== Inositol monophosphatase ttx-7 (ttx-7) in Caenorhabditis elegans [Q19420] ==

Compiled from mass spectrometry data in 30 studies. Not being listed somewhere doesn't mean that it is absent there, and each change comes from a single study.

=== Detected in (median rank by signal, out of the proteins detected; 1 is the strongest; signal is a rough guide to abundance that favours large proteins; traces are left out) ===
  dauer larva	rank 330 of 3100 (1 study)
  whole organism	rank 550 of 4100 (6 studies, 470 to 1300)
  whole body	rank 700 of 4900 (10 studies, middle half 590 to 880)
  gravid adult	rank 630 of 3400 (1 study)
  embryo	rank 540 of 1900 (1 study)
  L4 larva	rank 770 of 3800 (2 studies, 500 to 1000)
  whole animal	rank 880 of 4700 (4 studies, 610 to 1200)
  larva	rank 800 of 3300 (1 study)
  whole worm	rank 560 of 1400 (1 study)
  young adult	rank 1600 of 5200 (2 studies, 1500 to 1600)
  adult worm	rank 1000 of 2100 (1 study)
  gonad	rank 1100 of 2500 (1 study)
  intestine	rank 1100 of 2100 (1 study)

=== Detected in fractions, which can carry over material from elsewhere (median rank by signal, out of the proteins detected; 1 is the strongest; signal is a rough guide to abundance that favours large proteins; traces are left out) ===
  whole-animal lysate, soluble fraction	rank 320 of 4000 (1 study)
  whole-animal lysate, insoluble fraction	rank 300 of 2700 (1 study)
  L4 larva, mitochondria	rank 1700 of 5900 (1 study)

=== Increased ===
  whole adult C. elegans worms | daf-2(e1370) vs wild type, both at day 15 of adulthood | 2.2× (n=4)

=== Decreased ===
  whole daf-2(e1370) mutant Caenorhabditis elegans larvae | L3 larvae (exiting dauer) vs dauer larvae | 3.9× (n=3)
  whole adult C. elegans worms | day 15 vs day 1 of adulthood, wild type | 1.7× (n=4)

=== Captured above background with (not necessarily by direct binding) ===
  antiserum co-immunoprecipitations from lysate of mixed-stage Caenorhabditis elegans worms | Sip1 pull-down vs pre-immune serum control, at 37 °C | 4.7× (n=3)
  antiserum co-immunoprecipitations from lysate of mixed-stage Caenorhabditis elegans worms | Hsp16.2 pull-down vs pre-immune serum control, at 37 °C | 4.5× (n=3)